# Homo sapiens DGKE, Diacylglycerol kinase epsilon

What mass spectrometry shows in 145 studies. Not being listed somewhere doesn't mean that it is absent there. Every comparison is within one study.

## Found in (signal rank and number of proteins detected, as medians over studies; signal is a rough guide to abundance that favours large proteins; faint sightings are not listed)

- JJN-3 cells  no. 900 of 8400 (1 study)
- NCI-H929 cells  no. 1500 of 8500 (1 study)
- retina  no. 1300 of 4100 (2 studies, 1100 to 1400)
- NCI-H660 cells  no. 2400 of 9500 (1 study)
- Flp-In T-REx 293 cells  no. 2500 of 8300 (1 study)
- iPSC-derived dopaminergic neurons  no. 2600 of 8800 (1 study)
- temporal cortex  no. 2000 of 5300 (1 study)
- dentate gyrus  no. 2200 of 4900 (1 study)
- T-REx-293 cells  no. 3100 of 8900 (1 study)
- occipital cortex  no. 2000 of 3800 (1 study)
- Ishikawa cells  no. 2800 of 6800 (1 study)
- cerebellum  no. 2000 of 3300 (3 studies, 1700 to 2200)
- NCI-H1568 cells  no. 3100 of 7200 (1 study)
- HMy2.C1R cells  no. 3200 of 7700 (1 study)
- PSN1 cells  no. 3400 of 8900 (1 study)
- cerebral cortex  no. 2900 of 6200 (2 studies, 2500 to 3200)
- SW480 cells  no. 3400 of 8800 (2 studies, 1300 to 5600)
- iPSC-derived neurons  no. 3200 of 7600 (2 studies)
- CD4+ CAR-T cells  no. 2600 of 5100 (1 study)
- parietal cortex  no. 2300 of 3700 (1 study)
- frontal cortex  no. 2300 of 3700 (1 study)
- SU.86.86 cells  no. 3300 of 7900 (1 study)
- KM12 cells  no. 3100 of 6700 (1 study)
- PC-3 cells  no. 3500 of 8300 (2 studies, 2900 to 4100)
- prefrontal cortex  no. 3600 of 8500 (1 study)
- articular chondrocytes  no. 3400 of 7200 (1 study)
- GP2d cells  no. 3300 of 6700 (1 study)
- CD4+ T cells  no. 3600 of 7700 (2 studies, 2600 to 4600)
- white matter  no. 3400 of 6900 (1 study)
- SEM cells  no. 3700 of 8100 (1 study)
- D283 Med cells  no. 4100 of 9600 (1 study)
- HEK293T cells  no. 3500 of 7000 (9 studies, middle half 3500 to 4600)
- hippocampus  no. 3000 of 5300 (1 study)
- CA1 region of hippocampus  no. 3100 of 5300 (1 study)
- blood platelets  no. 2800 of 4100 (1 study)
- LNCaP cells  no. 3800 of 7600 (2 studies, 3500 to 4100)
- VCaP cells  no. 3700 of 7100 (1 study)
- OCI-AML2 cells  no. 3000 of 4400 (1 study)
- LS1034 cells  no. 4000 of 7900 (1 study)
- HEK293T cells (Homo sapiens with Severe acute respiratory syndrome coronavirus 2)  no. 3300 of 5200 (1 study)
- neurons  no. 3500 of 5800 (1 study)
- RKO cells  no. 3600 of 5900 (1 study)
- CD8+ CAR-T cells  no. 3700 of 6400 (1 study)
- pancreatic cancer cells  no. 3600 of 5900 (2 studies, 2200 to 5000)
- perirhinal cortex  no. 3400 of 4900 (1 study)
- iPSC-derived macrophages  no. 4600 of 9100 (1 study)
- MM.1S cells  no. 3600 of 5400 (3 studies, 3500 to 5300)
- HEK293 Flp-In cells  no. 4600 of 8400 (1 study)
- intestinal organoid monolayers (Homo sapiens with microbial community)  no. 4000 of 6300 (1 study)
- double-positive cells  no. 3800 of 5800 (1 study)
- SNU-C5 cells (Homo sapiens with Escherichia coli)  no. 4800 of 9100 (1 study)
- HCT-15 cells  no. 3700 of 5400 (1 study)
- HEK293 cells  no. 4500 of 7700 (15 studies, middle half 3900 to 4800)
- MCF-7 cells  no. 4400 of 7300 (4 studies, 4300 to 4500)
- U937 cells  no. 4400 of 7300 (1 study)
- mesenchymal stem cells  no. 4300 of 6800 (1 study)
- NALM-6 cells  no. 4700 of 8100 (1 study)
- SNU-C5 cells  no. 4700 of 8000 (1 study)
- HPAC cells  no. 4100 of 6100 (1 study)
- Huh7 cells  no. 4500 of 7200 (1 study)
- patient-derived tumoroids  no. 4400 of 6600 (1 study)
- embryonic stem cells  no. 5200 of 8900 (1 study)
- THP-1 cells  no. 4500 of 6400 (1 study)
- HAP1 cells  no. 4900 of 7800 (4 studies, 3500 to 5900)
- T-ALL cells  no. 4800 of 7500 (1 study)
- KCNR cells  no. 5300 of 8700 (1 study)
- OV231 cells  no. 4900 of 7200 (1 study)
- MAST109 cells  no. 5500 of 8700 (1 study)
- medulloblastoma  no. 5300 of 8200 (1 study)
- OCI-Ly1 cells  no. 5300 of 7900 (1 study)
- Jurkat cells  no. 5200 of 7700 (3 studies, 4700 to 5400)
- medulloblastoma tumor  no. 5400 of 8300 (1 study)
- TT cells  no. 5400 of 8100 (1 study)
- HT-1080 cells  no. 5600 of 8500 (2 studies, 5500 to 5600)
- LP-1 cells  no. 5400 of 8100 (1 study)
- PANC-1 cells  no. 5400 of 7800 (1 study)
- iPSC-derived neural cells  no. 5600 of 8300 (1 study)
- MIA PaCa-2 cells  no. 5700 of 8600 (1 study)
- COR-L24 cells  no. 5700 of 8500 (1 study)
- embryoid bodies  no. 6000 of 8900 (1 study)
- prostate cancer cells  no. 6700 of 9600 (1 study)

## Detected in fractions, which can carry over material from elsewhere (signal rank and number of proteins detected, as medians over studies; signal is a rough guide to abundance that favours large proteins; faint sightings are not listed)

- HEK293T cells, REEP5-positive ER membrane vesicles  no. 450 of 3700 (1 study)
- retinal pigment epithelium, mitochondria-enriched fraction  no. 720 of 4100 (1 study)
- retina, RIPA buffer extract  no. 1400 of 4600 (1 study)

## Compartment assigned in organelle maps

- endoplasmic reticulum  Flp-In 293 cells, HEK293 cells, THP-1 cells

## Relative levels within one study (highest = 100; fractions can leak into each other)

- thyroid cancer cells 100, pleura cancer cell lines 87, pancreas cancer cell lines 77, biliary tract cancer cell lines 75, down to central nervous system cancer cell lines 18
- HCC1569 cells 100, MCF7 cells 75, LCC2 cells 65, HCC1937 cells 51, down to HCC1187 cells 33
- MCF7 cells 100, HCC38 cells 83, MDA-MB-157 cells 79, HCC1419 cells 72, down to BT-20 cells 50
- ALL-PO cells 100, MOLT-3 cells 96, PF-382 cells 88, SEM cells 86, down to ALL-SIL cells 25
- SU.86.86 cells 100, TT cells 27, COR-L24 cells 25, KYSE-270 cells 13
- NOMO-1 cells 100, K562 cells 16
- fractions of HEK293T cells: REEP5-positive ER membrane vesicles 100, microsomes 11, whole 5

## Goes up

- EBV infection (2 days) vs uninfected — primary B cells isolated from human peripheral blood and cultured — 1.9× (n=3)
- EBV infection (4 days) vs uninfected — primary B cells isolated from human peripheral blood and cultured — 2.8× (n=3)
- EBV infection (7 days) vs uninfected — primary B cells isolated from human peripheral blood and cultured — 2.8× (n=3)
- EBV infection (14 days) vs uninfected — primary B cells isolated from human peripheral blood and cultured — 3.1× (n=3)
- EBV infection (28 days) vs uninfected — primary B cells isolated from human peripheral blood and cultured — 3.6× (n=3)
- cortical organoids (IDMA medium) vs undifferentiated iPSCs — 10-week cortical organoids differentiated from human induced pluripotent stem cells vs human induced pluripotent stem cells (UCLiOO017-A-1 line) — quantified only in IDMA organoid (n=3)
- cortical organoids (BrainPhys medium) vs undifferentiated iPSCs — 10-week cortical organoids differentiated from human induced pluripotent stem cells vs human induced pluripotent stem cells (UCLiOO017-A-1 line) — quantified only in BrainPhys organoid (n=3)
- C6L-deleted vs wild-type vaccinia virus infection (12 h) — human HFFF-TERT fibroblasts — 1.4× (n=3)
- narciclasine (24 h) vs DMSO — human HMC3 microglial cells — 2× (n=3)
- Inflachromene (5 days) vs untreated — proliferative early-passage human IMR90 lung fibroblasts — 1.9× (n=3)
- day 8 vs day 0 of neuronal differentiation — H9 human embryonic stem cells differentiating into induced neurons by NGN2 induction — 1.4× (n=2)
- day 10 vs day 0 of neuronal differentiation — H9 human embryonic stem cells differentiating into induced neurons by NGN2 induction — 1.5× (n=2)
- day 12 vs day 0 of neuronal differentiation — H9 human embryonic stem cells differentiating into induced neurons by NGN2 induction — 1.8× (n=2)
- day 7 of neuronal induction vs undifferentiated iPSCs — human iPSC-derived cells carrying doxycycline-inducible NGN2, cultured feeder-free — 2.3× (n=3)
- day 14 of neuronal induction vs undifferentiated iPSCs — human iPSC-derived cells carrying doxycycline-inducible NGN2, cultured feeder-free — 3.6× (n=3)
- day 7 of neuronal differentiation vs undifferentiated iPSCs — human KOLF2.1J iPSCs differentiated into neurons in culture — 3.8× (n=5)
- day 10 of neuronal differentiation vs undifferentiated iPSCs — human KOLF2.1J iPSCs differentiated into neurons in culture — 4.3× (n=5)
- day 14 of neuronal differentiation vs undifferentiated iPSCs — human KOLF2.1J iPSCs differentiated into neurons in culture — 7.2× (n=5)
- day 21 of neuronal differentiation vs undifferentiated iPSCs — human KOLF2.1J iPSCs differentiated into neurons in culture — 7.6× (n=5)
- day 28 of neuronal differentiation vs undifferentiated iPSCs — human KOLF2.1J iPSCs differentiated into neurons in culture — 8.6× (n=5)
- imatinib-resistant ImR vs parental K562, both drug-free — human K562 chronic myeloid leukemia cells and their imatinib-resistant derivative ImR — 1.6× (n=4)
- LNCaP prostate cancer cells vs benign RWPE-1 cells, both in MEM — human LNCaP prostate cancer cells vs human RWPE-1 benign prostate epithelial cells — 3.7× (n=3)
- compound T (48 h) vs DMSO — human LNCaP cells — 1.7× (n=3)
- CL1-5 cell line vs CL1-0 cell line — membrane proteins from human lung adenocarcinoma cell lines — 3.1× (n=3)
- 500 nM brequinar (7 days) vs DMSO — human PaTu-8902 pancreatic cancer cells — 1.4× (n=3)
- 5 uM brequinar (7 days) vs DMSO — human PaTu-8902 pancreatic cancer cells — 1.6× (n=3)
- PC3 prostate cancer cells vs benign RWPE-1 cells, both in MEM — human PC3 prostate cancer cells vs human RWPE-1 benign prostate epithelial cells — 2.7× (n=3)
- 10 µM TBBPA vs DMSO (8 days) — in vitro differentiated human SGBS adipocytes — quantified only in TBBPA 10 µM 8d (n=4)
- DON vs untreated — human U937 promonocytic cells — 1.5× (n=3)
- DON plus prostratin vs untreated — human U937 promonocytic cells — 1.5× (n=3)

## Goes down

- embryoid body differentiation vs undifferentiated stem cells — embryoid bodies differentiated from human HS980 embryonic stem cells vs human HS980 embryonic stem cells — 1.4× (n=3)
- 5 µM FRB44 vs untreated — patient-derived GNS166 glioma stem cells cultured as adherent neural stem cell cultures — 1.6× (n=4)
- MG132 (from 2 h after infection) vs no MG132, in vaccinia virus infection at 12 h — human HFFF-TERT fibroblasts — 1.8× (n=3)
- 10 µM DUBTAC A1 (48 h) vs DMSO — human Huh7 cells — 2× (n=3)
- DMAG-17 (3 days) vs untreated — proliferative early-passage human IMR90 lung fibroblasts — 1.8× (n=3)
- STARD7 shRNA knockdown vs control shRNA — human MCF7 breast cancer cells — 1.6× (n=3)
- long-term estrogen-deprived (LTED) cells in their own estrogen-free medium vs parental cells in normal medium — human MCF7 breast cancer cells — 1.7× (n=3)
- 100 nM crenolanib vs DMSO control — human MOLM-14 acute myeloid leukemia cells — 1.5× (n=3)
- crenolanib plus HPI-1 combination vs DMSO control — human MOLM-14 acute myeloid leukemia cells — 1.4× (n=3)
- sotorasib (5 days) vs DMSO — human pancreatic ductal adenocarcinoma cells — 1.5× (n=3)

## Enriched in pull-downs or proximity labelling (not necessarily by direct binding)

- FLAG-PLIN5 pull-down vs FLAG-β-Gal pull-down — anti-FLAG pull-downs from human AC16 cardiomyocytes — quantified only in PLIN5 wt IP (n=3)
- FLAG-PLIN5(Δ461-463) pull-down vs FLAG-β-Gal pull-down — anti-FLAG pull-downs from human AC16 cardiomyocytes — quantified only in PLIN5 Δ461-463 IP (n=3)
- TurboID-KCNK3 pull-down vs YFP or empty-vector control — streptavidin pull-downs of biotinylated proteins from human cells expressing TurboID constructs — quantified only in TurboID-KCNK3 (n=4)
- TXNDC15-GFP pull-down vs control IP — GFP pull-downs from human cultured epithelial cells — 11× (n=2)
- wild-type Sec61b pull-down vs control pull-down — Sec61b pull-downs from human HEK293 cells — quantified only in Sec61b WT (n=2)
- wild-type Sec61b pull-down with ER stress-inducing drug vs control pull-down — Sec61b pull-downs from human HEK293 cells — quantified only in Sec61b WT + drug (n=2)
- wild-type GCase pull-down vs empty vector control — anti-FLAG pull-downs from human Flp-In T-REx HEK293 cells inducibly expressing V5-FLAG-tagged GCase or empty vector — 7.3× (n=2)
- E326K GCase pull-down vs empty vector control — anti-FLAG pull-downs from human Flp-In T-REx HEK293 cells inducibly expressing V5-FLAG-tagged GCase or empty vector — 8.7× (n=2)
- L444P GCase pull-down vs empty vector control — anti-FLAG pull-downs from human Flp-In T-REx HEK293 cells inducibly expressing V5-FLAG-tagged GCase or empty vector — 9× (n=2)
- TurboID-CFTR WT pull-down vs non-transfected cells — streptavidin pull-downs of biotinylated proteins from human HEK293 cells — quantified only in TurboID-CFTR WT (n=4)
- ATP5MG-tFT pull-down vs ILE-Deg-tFT pull-down — GFP-Trap pull-downs from human HEK293 Flp-In T-REx cells — 3.7× (n=4)
- ATP5MG-tFT pull-down vs pull-down from cells without fusion protein — GFP-Trap pull-downs from human HEK293 Flp-In T-REx cells — 2.9× (n=4)
- GATAD1 S102P pull-down vs non-induced control — anti-FLAG pull-downs from human Flp-In T-REx HEK-293 cells expressing BirA-FLAG-GATAD1 — 2.7× (n=3)
- SLC4A2 pull-down vs GFP alone — StrepTactin pull-downs from doxycycline-induced human HEK 293 cells overexpressing a Strep-HA-tagged bait — quantified only in SLC4A2 (n=2)
- SLC4A4 pull-down vs GFP alone — StrepTactin pull-downs from doxycycline-induced human HEK 293 cells overexpressing a Strep-HA-tagged bait — quantified only in SLC4A4 (n=2)
- TurboID-NUDT5 vs TurboID-GFP — streptavidin pull-downs from human HEK293 Flp-In cells expressing doxycycline-induced TurboID-NUDT5, grown with adenosine and biotin vs streptavidin pull-downs from human HEK293 Flp-In cells expressing doxycycline-induced TurboID-GFP, grown with adenosine and biotin — 2.3× (n=3)
- with hydroxylamine vs without hydroxylamine — acyl-biotin exchange pull-downs from human HEK293T cells — 23× (n=2)
- lysosomal APEX2 (LAMP1) vs cytosolic APEX2 (NES) — streptavidin pull-downs of APEX2-biotinylated proteins from human HEK293T cells — 2.5× (n=3)
- TOMM22-FLAG pull-down vs empty vector pull-down — anti-FLAG pull-downs from mitochondria of human HEK293T cells — 6.4× (n=4)
- TurboID-TMEM120A vs TurboID-NES — streptavidin pull-downs from ER membrane fractions of human HEK293T cells treated with oleic acid — 18× (n=3)
- HA-FLAG-CCNF pull-down vs HA-FLAG-TBC1D7 pull-down — anti-HA pull-downs from human SH-SY5Y cells stably expressing HA-FLAG-tagged proteins — quantified only in CCNF bait (n=3)
- Env BioID vs negative control — BioID proximity-labelled proteins from human T-REx HEK293 cells — 8.4× (n=4)
- NS4A BioID vs negative control — BioID proximity-labelled proteins from human T-REx HEK293 cells — 26× (n=4)

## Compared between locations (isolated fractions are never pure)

- nucleus vs cytosol, resting cells — Homo sapiens CD4+ T cells — 4.4× higher (n=3)
- membrane/organelle fraction vs cytosol, resting cells — Homo sapiens CD4+ T cells — 4.4× higher (n=3)
- microsomes vs cell lysate — human HEK293T cells expressing cleavable epitope-tagged REEP5 — 2.3× higher (n=3)